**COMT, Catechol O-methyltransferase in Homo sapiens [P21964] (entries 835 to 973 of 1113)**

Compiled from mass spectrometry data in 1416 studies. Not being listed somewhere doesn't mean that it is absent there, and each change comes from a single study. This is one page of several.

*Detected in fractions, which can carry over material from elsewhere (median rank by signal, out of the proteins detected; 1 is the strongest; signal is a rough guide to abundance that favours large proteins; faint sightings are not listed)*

- MIHA cells, extracellular vesicles: #250 of 1800 (1 study)
- neuroblastoma xenograft, plasma membrane: #390 of 4300 (1 study)
- BJ fibroblasts, protein aggregates: #240 of 1500 (1 study)
- liver, S9 fraction: #180 of 850 (1 study)
- K562 cells, lysosomes: #390 of 3700 (1 study)
- glioblastoma cells, mitochondria-associated membranes: #580 of 7500 (1 study)
- glomerulus, cellular fraction: #320 of 2300 (1 study)
- lung adenocarcinoma cell lines, membranes: #320 of 2200 (1 study)
- PANC-1 cells, extracellular vesicles: #340 of 2500 (1 study)
- K562 cells, lysosomal insoluble fraction: #420 of 3600 (1 study)
- fetal cortex cerebroids, insoluble extracellular matrix fraction: #350 of 2500 (1 study)
- skin, cellular extract: #280 of 1500 (1 study)
- foreskin fibroblasts, cytoplasm: #550 of 5900 (1 study)
- fibroblasts, mitochondria: #360 of 2300 (1 study)
- fibroblasts, organelles: #620 of 6700 (1 study)
- 16HBE14o- cells, microvesicles: #470 of 3800 (1 study)
- umbilical vein endothelial cells, mitochondria: #420 of 2900 (1 study)
- fibroblasts, organelles (Homo sapiens with Murine respirovirus): #650 of 6700 (1 study)
- PNT2 cells, membranes: #440 of 3000 (1 study)
- HCT116 cells, mitochondria: #430 of 2700 (1 study)
- HEK293F cells, microsomes: #490 of 3500 (1 study)
- SHEP21N cells, membranes: #470 of 3200 (1 study)
- HEK293 cells, mitochondria: #470 of 3100 (6 studies, 350 to 1500)
- Caco-2 cells, membranes: #430 of 2600 (1 study)
- HT-29 cells, culture medium: #400 of 2200 (1 study)
- hippocampus, RIPA buffer extract: #550 of 4200 (1 study)
- lung, extracellular vesicles: #370 of 1800 (1 study)
- Caco-2 cells, culture medium: #410 of 2200 (1 study)
- kidney tubulointerstitium, cellular fraction: #390 of 2000 (1 study)
- HT-1197 cells, amyloid fraction: #350 of 1500 (1 study)
- MDS-L cells, nucleus: #460 of 2400 (1 study)
- HEK293F cells, cytoplasm: #730 of 5700 (1 study)
- engineered vascular tissue, soluble extract: #880 of 8100 (1 study)
- HCT116 cells, membranes: #560 of 3100 (2 studies, 460 to 660)
- MOLM-13 cells, mitochondria: #470 of 2100 (1 study)
- liver, RIPA-soluble fraction: #490 of 2200 (1 study)
- liver, microsomes: #650 of 3800 (1 study)
- umbilical vein endothelial cells, mitochondria (Homo sapiens with Acinetobacter baumannii): #530 of 2600 (1 study)
- hippocampus, lysis buffer extract: #690 of 4300 (1 study)
- engineered vascular tissue, ECM-enriched extract (guanidine): #930 of 7800 (1 study)
- LAPC-4 cells, extracellular vesicles: #800 of 5600 (1 study)
- fibroblasts, nucleus (Homo sapiens with Murine respirovirus): #880 of 6600 (1 study)
- HCT116 cells, nucleus: #700 of 4100 (2 studies, 460 to 950)
- urine, extracellular vesicles: #460 of 1700 (2 studies, 400 to 510)
- nasal epithelial cells, mucus: #700 of 4000 (1 study)
- K562 cells, NP-40-soluble fraction: #830 of 5400 (1 study)
- lung, soluble fraction: #550 of 2300 (1 study)
- LoVo cells, extracellular vesicles: #510 of 2000 (1 study)
- fibroblasts, nucleus: #940 of 6600 (1 study)
- brain microvessels, microvessels: #470 of 1600 (1 study)
- angular gyrus, Sarkosyl-soluble fraction: #740 of 4000 (1 study)
- PC-3 cells, membranes: #800 of 4600 (1 study)
- P493-6 cells, membranes: #620 of 2700 (1 study)
- vascular smooth muscle cells, extracellular vesicles: #730 of 3900 (1 study)
- IMR-90 cells, insoluble fraction: #1000 of 7300 (1 study)
- HCT116 cells, cytoplasm: #650 of 3000 (2 studies, 530 to 770)
- bronchial epithelial cells, mucus: #750 of 4000 (1 study)
- rhabdomyosarcoma cells, membranes: #800 of 4500 (1 study)
- HNSCC cell lines, culture medium: #660 of 3000 (1 study)
- 16HBE14o- cells, microvesicles (Homo sapiens with Mycobacteroides abscessus): #830 of 4500 (1 study)
- HUVEC, extracellular matrix deposit: #510 of 1700 (1 study)
- SK-BR-3 cells, membranes: #620 of 2500 (1 study)
- Ewing sarcoma xenograft tumors, plasma membrane (Homo sapiens with Mus musculus): #540 of 1800 (1 study)
- U2OS cells, mitochondrial membranes: #770 of 3600 (1 study)
- HEK293 cells, nucleoplasm: #800 of 3400 (1 study)
- iPSC-derived cortical neurons, insoluble fraction: #780 of 3200 (1 study)
- liver, low-speed pellet: #880 of 3600 (1 study)
- HEK293 cells, exported nanoparticle-condensate complexes: #740 of 2500 (1 study)
- MDA-MB-231 cells, nucleus: #1000 of 4600 (1 study)
- U2OS cells, mitochondria-enriched membranes: #1000 of 3900 (1 study)
- amniotic fluid, extracellular vesicles: #940 of 3400 (1 study)
- LS1034 cells, culture medium: #1300 of 5700 (1 study)
- HEK293T cells, extracellular vesicles: #1200 of 4200 (1 study)
- HEK293 cells, soluble fraction: #1300 of 4300 (1 study)
- IMR-90 cells, soluble fraction: #2000 of 7100 (1 study)
- angular gyrus, sarkosyl-insoluble fraction: #2200 of 7500 (1 study)

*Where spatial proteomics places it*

- endoplasmic reticulum (UniProt gives cytoplasm and cell membrane): Flp-In 293 cells, MRC-5 cells, fibroblasts, HFFF2 cells, U2OS cells, liver, HEK293 cells, SGBS adipocytes, THP-1 cells, A549 cells

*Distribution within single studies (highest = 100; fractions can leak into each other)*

- hCMEC/D3 cells crude membranes 100, hCMEC/D3 cells plasma membrane 83, HBMEC/ciB cells crude membranes 37, HBMEC/ciB cells plasma membrane 27
- SK-BR-3 cells 100, LCC2 cells 77, HCC70 cells 54, HCC1569 cells 51, down to HCC1187 cells 33
- HCC1419 cells 100, HCC1143 cells 59, HCC38 cells 55, BT-20 cells 47, down to CAL-51 cells 23
- SUM185PE cells 100, MDA-MB-453 cells 98, HCC2157 cells 75, HCC1937 cells 60, down to BT-549 cells 36
- Kupffer cells 100, hepatocytes 89, hepatic stellate cells 88, liver sinusoidal endothelial cells 26
- foreskin fibroblasts 100, induced pluripotent stem cells 21, embryoid bodies 16
- HT-29 cells 100, RKO cells 25, induced pluripotent stem cells 13
- foreskin fibroblasts 100, embryoid bodies 47, embryonic stem cells 34
- foreskin fibroblasts 100, embryoid bodies 32, embryonic stem cells 22
- A-498 cells 100, Caki-2 cells 95, ACHN cells 35, ECRF24 cells 27, down to Caki-1 cells 20
- BV-173 cells cell surface 100, EBV B lymphoblastoid cells cell surface 91, SUP-B15 cells cell surface 82, SEM cells cell surface 75, down to TOM-1 cells cell surface 42
- ME-1 cells 100, MM1 cells 98, THP-1 cells 76, MV4-11 cells 62, down to UT-7 cells 13
- SH-4 cells 100, SK-MEL-1 cells 57, RPMI-7951 cells 48, SK-MEL-3 cells 34, down to A375 cells 29
- COG-LL-394h cells 100, COG-LL-355h cells 93, SEM cells 86, ALL-PO cells 86, down to PF-382 cells 36
- SU.86.86 cells 100, COR-L24 cells 45, TT cells 16, KYSE-270 cells 12
- foreskin fibroblasts 100, 2102Ep cells 18, embryonic stem cells 7
- NUGC cells 100, MKN cells 93, HFE cells 22
- HUVEC 100, iPSC-derived endothelial cells 57, induced pluripotent stem cells 8
- CAL-33 cells 100, Jurkat cells 35, HEK293T cells 24, SK-N-AS cells 22
- RPE1 cells 100, U2OS cells 93, HCT116 cells 47, HEK293T cells 43
- SNU-182 cells 100, HepG2 cells 16, HLF cells 10, PLC/PRF/5 cells 9, down to SNU-387 cells 3
- SK-MEL-2 cells 100, K562 cells 91, MCF7 cells 71, LPS141 cells 44, down to SK-MEL-147 cells 12
- HPAC cells 100, SW1990 cells 66, Panc 10.05 cells 37, MIA PaCa-2 cells 30, down to PANC-1 cells 26
- SNU-182 cells 100, HepG2 cells 16, HLF cells 10, PLC/PRF/5 cells 9, down to PH5CM-LTb1 cells 2
- NCI-H1975 cells culture medium 100, NCI-H1437 cells culture medium 98, NCI-H23 cells culture medium 16
- K562 cells 100, NOMO-1 cells 38, MOLM-16 cells 32
- MCF10A cells 100, BT-549 cells 74, MDA-MB-231 cells 34
- fractions of HEK293T cells: REEP5-positive ER membrane vesicles 100, microsomes 7, whole 2
- fractions of HEK293T cells: SEC61b-positive ER membrane vesicles 100, microsomes 22, whole 12
- fractions of MDA-MB-231 cells: blebbisomes 100, motile vesicles 97, large extracellular vesicles 52, small extracellular vesicles 27

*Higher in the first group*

- human 1BR3-hTERT immortalized fibroblasts; 6 Gy irradiation (48 h) vs untreated, in PBRM1 knockout cells: 1.5× (n=2)
- human 22Rv1 prostate cancer cells vs human RWPE-1 benign prostate epithelial cells; 22Rv1 prostate cancer cells vs benign RWPE-1 cells, both in MEM: 3.6× (n=3)
- 3D intestinal tissue model of human colon; Entamoeba histolytica infection vs uninfected: 2.5× (n=3)
- human A375 melanoma cells; 6-thioguanine vs untreated, in parental cells: 2.4× (n=3, technical repeats)
- immortalized fetal human astrocytes (SV40); interferon-gamma vs untreated: 1.7× (n=3)
- primary B cells isolated from human peripheral blood and cultured; EBV infection (14 days) vs uninfected: 1.4× (n=3)
- colon tissue from colorectal cancer patients; colorectal cancer tumor vs adjacent normal tissue: 1.5× (n=45)
- 10-week cortical organoids differentiated from human induced pluripotent stem cells vs human induced pluripotent stem cells (UCLiOO017-A-1 line); cortical organoids (BrainPhys medium) vs undifferentiated iPSCs: 2× (n=3)
- cultured human cells (FamB set); Torin plus ATR inhibitor vs Torin alone: 1.3× (n=4)
- human neocortex-derived neuroepithelial stem cell cultures; 120 days of differentiation vs undifferentiated stem cells: 2.1× (n=2)
- embryoid bodies differentiated from human H9 embryonic stem cells vs human H9 embryonic stem cells; embryoid body differentiation vs undifferentiated stem cells: 1.4× (n=3)
- embryoid bodies differentiated from human HS980 embryonic stem cells vs human HS980 embryonic stem cells; embryoid body differentiation vs undifferentiated stem cells: 1.4× (n=3)
- microdissected parenchymal regions of pancreas from pancreatic ductal adenocarcinoma patients; neoplastic parenchyma vs histologically healthy acinar parenchyma: 2.3× (n=9)
- human HEK293 cells; MRPS27 knockout vs wild type: 2.7× (n=4)
- human HEK293 cells; SDHA knockout vs control: 1.6× (n=3)
- human HEK293 wild-type cells; hypoxia (1% O2, 1 week) vs normoxia (21% O2): 1.8× (n=3)
- human HEK293T cells; chronic heat stress 39 °C for 4 days vs 37 °C, Hsp90α knockout: 1.6× (n=3)
- human HEK293T cells; DMAC1 knockout vs wild type: 1.5× (n=3)
- human induced pluripotent stem cells undergoing hepatogenic differentiation; day 12 of hepatogenic differentiation vs day 0 undifferentiated: 1.9× (n=4)
- human induced pluripotent stem cells undergoing hepatogenic differentiation; day 12 of HC3X differentiation vs day 0 undifferentiated: 3× (n=4)
- human induced pluripotent stem cells undergoing hepatogenic differentiation; day 20 of HC3X differentiation vs day 0 undifferentiated: 3.9× (n=4)
- human HT29 colorectal cancer cells; PHD2 and GSTP1 double knockout vs control: 1.9× (n=3)
- human HT-29 colorectal adenocarcinoma cells; 25 µM mitragynine (24 h) vs DMSO vehicle: 1.7× (n=5)
- human HT-29 colorectal adenocarcinoma cells; 50 µM mitragynine (24 h) vs DMSO vehicle: 1.8× (n=5)
- human hTERT RPE-1 retinal pigment epithelial cells; ionizing radiation-induced senescence vs proliferating cells: 1.8× (n=4)
- human Huh7 cells; 10 µM DUBTAC A1 (48 h) vs DMSO: 1.5× (n=3)
- human imBMEP-A immortalized bone marrow erythroid progenitor cells; day 7 vs day 0 of differentiation: 2.9× (n=8)
- proliferative early-passage human IMR90 lung fibroblasts; Inflachromene (5 days) vs untreated: 2.2× (n=3)
- proliferative early-passage human IMR90 lung fibroblasts; serum starvation (0.01% FBS, 1 day) vs complete medium: 1.8× (n=3)
- human hiPSC-derived Ngn2-induced neurons vs human hiPSCs; Ngn2-induced neurons (18 days) vs hiPSCs: 2.6× (n=2)
- human iPSC-derived cardiomyocytes; day 60 vs day 5 of maturation, wild type: 2.3× (n=3)
- human iPSC-derived cardiomyocytes; day 60 vs day 5 of maturation, cTnC D65A mutant: 4.6× (n=3)